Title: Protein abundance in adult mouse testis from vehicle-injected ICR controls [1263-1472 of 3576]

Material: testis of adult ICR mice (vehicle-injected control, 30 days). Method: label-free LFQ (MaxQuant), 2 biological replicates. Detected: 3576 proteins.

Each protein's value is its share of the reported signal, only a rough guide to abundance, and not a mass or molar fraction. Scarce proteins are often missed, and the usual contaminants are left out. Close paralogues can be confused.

  Uba1y, Ubiquitin-like modifier-activating enzyme 1 Y: 100 ppm
  Arhgap1, Rho GTPase-activating protein 1: 100 ppm
  Tpp1, Tripeptidyl-peptidase 1: 100 ppm
  Snx1, Sorting nexin-1: 100 ppm
  Pfas, Phosphoribosylformylglycinamidine synthase: 100 ppm
  Rtn1, Reticulon-1: 100 ppm
  Asb9, Ankyrin repeat and SOCS box protein 9: 100 ppm
  Dpep1, Dipeptidase 1: 100 ppm
  Msto1, Protein misato homolog 1: 100 ppm
  Timm44, Mitochondrial import inner membrane translocase subunit TIM44: 100 ppm
  Dkkl1, Dickkopf-like protein 1: 100 ppm
  Ubr2, E3 ubiquitin-protein ligase UBR2: 100 ppm
  Psat1, Phosphoserine aminotransferase: 100 ppm
  Fam24a, Protein FAM24A: 100 ppm
  Wdr19, WD repeat-containing protein 19: 100 ppm
  Ugp2, UTP--glucose-1-phosphate uridylyltransferase: 100 ppm
  Dnajc10, DnaJ homolog subfamily C member 10: 100 ppm
  Des, Desmin: 100 ppm
  Raly, RNA-binding protein Raly: 100 ppm
  Sec61b, Protein transport protein Sec61 subunit beta: 100 ppm
  Cul1, Cullin-1: 100 ppm
  Ndufa12, NADH dehydrogenase [ubiquinone] 1 alpha subcomplex subunit 12: 99 ppm
  Sec13, Protein SEC13 homolog: 99 ppm
  Dad1, Dolichyl-diphosphooligosaccharide--protein glycosyltransferase subunit DAD1: 99 ppm
  Add1, Alpha-adducin: 99 ppm
  Ckb, Creatine kinase B-type: 99 ppm
  Nectin2, Nectin-2: 99 ppm
  Cdk5, Cyclin-dependent kinase 5: 98 ppm
  Pfn2, Profilin-2: 98 ppm
  Anp32b, Acidic leucine-rich nuclear phosphoprotein 32 family member B: 98 ppm
  Eif3d, Eukaryotic translation initiation factor 3 subunit D: 98 ppm
  Atp6v1e2, V-type proton ATPase subunit E 2: 98 ppm
  Clta, Clathrin light chain A: 98 ppm
  Cst12, Cystatin-12: 98 ppm
  Adam5, Disintegrin and metalloproteinase domain-containing protein 5: 98 ppm
  Sdhc, Succinate dehydrogenase cytochrome b560 subunit, mitochondrial: 98 ppm
  Atl3, Atlastin-3: 98 ppm
  Cabyr, Calcium-binding tyrosine phosphorylation-regulated protein: 97 ppm
  Acsl6, Long-chain-fatty-acid--CoA ligase 6: 97 ppm
  Vcam1, Vascular cell adhesion protein 1: 97 ppm
  Myo7a, Unconventional myosin-VIIa: 97 ppm
  Armc12, Armadillo repeat-containing protein 12: 97 ppm
  Map1b, Microtubule-associated protein 1B: 97 ppm
  Bgn, Biglycan: 96 ppm
  Nit1, Deaminated glutathione amidase: 96 ppm
  Scfd1, Sec1 family domain-containing protein 1: 96 ppm
  Slc16a1, Monocarboxylate transporter 1: 96 ppm
  Ppih, Peptidyl-prolyl cis-trans isomerase H: 96 ppm
  Ppp2r1b, Serine/threonine-protein phosphatase 2A 65 kDa regulatory subunit A beta isoform: 96 ppm
  Ndufa13, NADH dehydrogenase [ubiquinone] 1 alpha subcomplex subunit 13: 96 ppm
  Yars1, Tyrosine--tRNA ligase, cytoplasmic: 95 ppm
  Psme4, Proteasome activator complex subunit 4: 95 ppm
  Nomo1, BOS complex subunit NOMO1: 95 ppm
  Hdac2, Histone deacetylase 2: 95 ppm
  Ddah2, Putative hydrolase DDAH2: 95 ppm
  Pon3, Serum paraoxonase/lactonase 3: 95 ppm
  Acaca, Acetyl-CoA carboxylase 1: 95 ppm
  Dhx30, ATP-dependent RNA helicase DHX30: 94 ppm
  Wdr54, WD repeat-containing protein 54: 94 ppm
  Garin3, Golgi-associated RAB2B interactor protein 3: 94 ppm
  Timm13, Mitochondrial import inner membrane translocase subunit Tim13: 94 ppm
  Rdx, Radixin: 94 ppm
  Eif4e, Eukaryotic translation initiation factor 4E: 94 ppm
  Aldh3a2, Aldehyde dehydrogenase family 3 member A2: 94 ppm
  Ddhd1, Phospholipase DDHD1: 94 ppm
  Ddt, D-dopachrome decarboxylase: 94 ppm
  Pmpca, Mitochondrial-processing peptidase subunit alpha: 93 ppm
  Tmem205, Transmembrane protein 205: 93 ppm
  Fsip2, Fibrous sheath-interacting protein 2: 93 ppm
  Erh, Enhancer of rudimentary homolog: 93 ppm
  Naa15, N-alpha-acetyltransferase 15, NatA auxiliary subunit: 93 ppm
  Ndufa2, NADH dehydrogenase [ubiquinone] 1 alpha subcomplex subunit 2: 93 ppm
  Gbf1, Golgi-specific brefeldin A-resistance guanine nucleotide exchange factor 1: 93 ppm
  Snrpc, U1 small nuclear ribonucleoprotein C: 92 ppm
  Psmd5, 26S proteasome non-ATPase regulatory subunit 5: 92 ppm
  Iars2, Isoleucine--tRNA ligase, mitochondrial: 92 ppm
  Stat1, Signal transducer and activator of transcription 1: 92 ppm
  Ccin, Calicin: 92 ppm
  Nsdhl, Sterol-4-alpha-carboxylate 3-dehydrogenase, decarboxylating: 92 ppm
  H2-D1, H-2 class I histocompatibility antigen, D-B alpha chain: 92 ppm
  Dcn, Decorin: 92 ppm
  Cyp51a1, Lanosterol 14-alpha demethylase: 92 ppm
  Tsga8, Testis-specific gene A8 protein: 91 ppm
  Ide, Insulin-degrading enzyme: 91 ppm
  Rras2, Ras-related protein R-Ras2: 91 ppm
  Tfg, TFG protein: 91 ppm
  Hacd3, Very-long-chain (3R)-3-hydroxyacyl-CoA dehydratase 3: 91 ppm
  Idi1, Isopentenyl-diphosphate Delta-isomerase 1: 91 ppm
  Actn1, Alpha-actinin-1: 91 ppm
  Nucb2, Nucleobindin-2: 91 ppm
  Tmed9, Transmembrane emp24 domain-containing protein 9: 90 ppm
  Dpy19l2, Probable C-mannosyltransferase DPY19L2: 90 ppm
  Ndufa9, NADH dehydrogenase [ubiquinone] 1 alpha subcomplex subunit 9, mitochondrial: 90 ppm
  Atp5pf, ATP synthase peripheral stalk subunit F6, mitochondrial: 90 ppm
  Ift172, Intraflagellar transport protein 172 homolog: 89 ppm
  Hdlbp, Vigilin: 89 ppm
  Bpgm, Bisphosphoglycerate mutase: 89 ppm
  Q91V76, Ester hydrolase C11orf54 homolog: 89 ppm
  Itgb1, Integrin beta-1: 89 ppm
  Lcp1, Plastin-2: 88 ppm
  Rpl36, Large ribosomal subunit protein eL36: 88 ppm
  Sap18, Histone deacetylase complex subunit SAP18: 88 ppm
  Npepps, Puromycin-sensitive aminopeptidase: 88 ppm
  Psmb4, Proteasome subunit beta type-4: 88 ppm
  Apoa4, Apolipoprotein A-IV: 87 ppm
  Cox6a1, Cytochrome c oxidase subunit 6A1, mitochondrial: 87 ppm
  Kpna4, Importin subunit alpha-3: 87 ppm
  Ccdc39, Coiled-coil domain-containing protein 39: 87 ppm
  Rbm8a, RNA-binding protein 8A: 87 ppm
  Ahcyl2, Putative adenosylhomocysteinase 3: 87 ppm
  Eif1b/Eif1, Eukaryotic translation initiation factor 1b: 87 ppm
  Fyttd1, UAP56-interacting factor: 87 ppm
  Dhcr7, 7-dehydrocholesterol reductase: 87 ppm
  Sepsecs, O-phosphoseryl-tRNA(Sec) selenium transferase: 86 ppm
  Wars1, Tryptophan--tRNA ligase, cytoplasmic: 86 ppm
  Eif3j1/Eif3j2, Eukaryotic translation initiation factor 3 subunit J-A: 86 ppm
  Izumo4, Izumo sperm-egg fusion protein 4: 86 ppm
  Spr, Sepiapterin reductase: 85 ppm
  Nit2, Omega-amidase NIT2: 85 ppm
  Klc2, Kinesin light chain 2: 85 ppm
  Hdhd5, Haloacid dehalogenase-like hydrolase domain-containing 5: 85 ppm
  Gng5, Guanine nucleotide-binding protein G(I)/G(S)/G(O) subunit gamma-5: 85 ppm
  Nudt16l1, Tudor-interacting repair regulator protein: 85 ppm
  Ift74, Intraflagellar transport protein 74 homolog: 85 ppm
  Chtop, Chromatin target of PRMT1 protein: 85 ppm
  Ssr1, Translocon-associated protein subunit alpha: 85 ppm
  Hnrnpdl, Heterogeneous nuclear ribonucleoprotein D-like: 85 ppm
  Srpk2, SRSF protein kinase 2: 84 ppm
  Cgn, Cingulin: 84 ppm
  Sumo1, Small ubiquitin-related modifier 1: 84 ppm
  H1-5, Histone H1.5: 84 ppm
  Ly6k, Lymphocyte antigen 6K: 84 ppm
  Apoa2, Apolipoprotein A-II: 84 ppm
  Tsc22d1, TSC22 domain family protein 1: 84 ppm
  M6pr, Cation-dependent mannose-6-phosphate receptor: 84 ppm
  Pld3, 5'-3' exonuclease PLD3: 84 ppm
  Oplah, 5-oxoprolinase: 84 ppm
  Cimip4, Ciliary microtubule inner protein 4: 84 ppm
  Ogdhl, 2-oxoglutarate dehydrogenase-like, mitochondrial: 84 ppm
  Cfh, Complement factor H: 83 ppm
  Ggct, Gamma-glutamylcyclotransferase: 83 ppm
  Ptgds, Prostaglandin-H2 D-isomerase: 83 ppm
  Fis1, Mitochondrial fission 1 protein: 83 ppm
  Ttll12, Tubulin--tyrosine ligase-like protein 12: 83 ppm
  Mprip, Myosin phosphatase Rho-interacting protein: 83 ppm
  Sel1l, Protein sel-1 homolog 1: 83 ppm
  Wdr77, Methylosome protein WDR77: 83 ppm
  Ppp4r1, Serine/threonine-protein phosphatase 4 regulatory subunit 1: 83 ppm
  Copg1, Coatomer subunit gamma-1: 83 ppm
  Scrn2, Secernin-2: 83 ppm
  Appl2, DCC-interacting protein 13-beta: 82 ppm
  Aamdc, Mth938 domain-containing protein: 82 ppm
  Mael, Protein maelstrom homolog: 82 ppm
  Odad2, Outer dynein arm-docking complex subunit 2: 82 ppm
  Atp13a1, Endoplasmic reticulum transmembrane helix translocase: 82 ppm
  Wdr37, WD repeat-containing protein 37: 82 ppm
  Mccc2, Methylcrotonoyl-CoA carboxylase beta chain, mitochondrial: 82 ppm
  Actl7a, Actin-like protein 7A: 82 ppm
  Sh3gl1, Endophilin-A2: 82 ppm
  Hdgfl2, Hepatoma-derived growth factor-related protein 2: 82 ppm
  Ndufs6, NADH dehydrogenase [ubiquinone] iron-sulfur protein 6, mitochondrial: 82 ppm
  Aspscr1, Tether containing UBX domain for GLUT4: 82 ppm
  Gpt2, Alanine aminotransferase 2: 82 ppm
  Prss50, Probable threonine protease PRSS50: 81 ppm
  Atad3a, ATPase family AAA domain-containing protein 3A: 81 ppm
  Txnrd1, Thioredoxin reductase 1, cytoplasmic: 81 ppm
  Cwf19l2, CWF19-like protein 2: 81 ppm
  Suclg2, Succinate--CoA ligase [GDP-forming] subunit beta, mitochondrial: 81 ppm
  Ndufs3, NADH dehydrogenase [ubiquinone] iron-sulfur protein 3, mitochondrial: 80 ppm
  Pmpcb, Mitochondrial-processing peptidase subunit beta: 80 ppm
  Sdf4, 45 kDa calcium-binding protein: 80 ppm
  Tfam, Transcription factor A, mitochondrial: 80 ppm
  Anxa7, Annexin A7: 80 ppm
  Txndc17, Thioredoxin domain-containing protein 17: 80 ppm
  Cpt1a, Carnitine O-palmitoyltransferase 1, liver isoform: 80 ppm
  Bclaf1, Bcl-2-associated transcription factor 1: 80 ppm
  F13a1, Coagulation factor XIII A chain: 80 ppm
  Tnpo1, Transportin-1: 80 ppm
  Gtsf1, Gametocyte-specific factor 1: 79 ppm
  Ccs, Copper chaperone for superoxide dismutase: 79 ppm
  Got1, Aspartate aminotransferase, cytoplasmic: 79 ppm
  Adam32, Disintegrin and metalloproteinase domain-containing protein 32: 79 ppm
  Hsd17b8, (3R)-3-hydroxyacyl-CoA dehydrogenase: 79 ppm
  Zpbp2, Zona pellucida-binding protein 2: 79 ppm
  Epb41l3, Band 4.1-like protein 3: 79 ppm
  Gpx1, Glutathione peroxidase 1: 79 ppm
  Rabep1, Rab GTPase-binding effector protein 1: 79 ppm
  Rbm39, RNA-binding protein 39: 79 ppm
  Nsf, Vesicle-fusing ATPase: 79 ppm
  Adam3, A disintegrin and metallopeptidase domain 3: 79 ppm
  Sparc, SPARC: 79 ppm
  Hp1bp3, Heterochromatin protein 1-binding protein 3: 78 ppm
  Ndufb10, NADH dehydrogenase [ubiquinone] 1 beta subcomplex subunit 10: 78 ppm
  Dnajb3, DnaJ homolog subfamily B member 3: 78 ppm
  Ift22, Intraflagellar transport protein 22 homolog: 78 ppm
  Cdkn2aip, CDKN2A-interacting protein: 78 ppm
  Ufl1, E3 UFM1-protein ligase 1: 78 ppm
  Spata6, Spermatogenesis-associated protein 6: 78 ppm
  Nln, Neurolysin, mitochondrial: 77 ppm
  Ces1c, Carboxylesterase 1C: 77 ppm
  Picalm, Phosphatidylinositol-binding clathrin assembly protein: 77 ppm
  Golga2, Golgin subfamily A member 2: 77 ppm
  Zc3h14, Zinc finger CCCH domain-containing protein 14: 77 ppm
  Acsl3, Fatty acid CoA ligase Acsl3: 76 ppm
  Nedd8, Ubiquitin-like protein NEDD8: 76 ppm
  Dbnl, Drebrin-like protein: 76 ppm
  Golga3, Golgin subfamily A member 3: 76 ppm
  Nono, Non-POU domain-containing octamer-binding protein: 76 ppm
  Cops8, COP9 signalosome complex subunit 8: 76 ppm
  Acox1, Peroxisomal acyl-coenzyme A oxidase 1: 76 ppm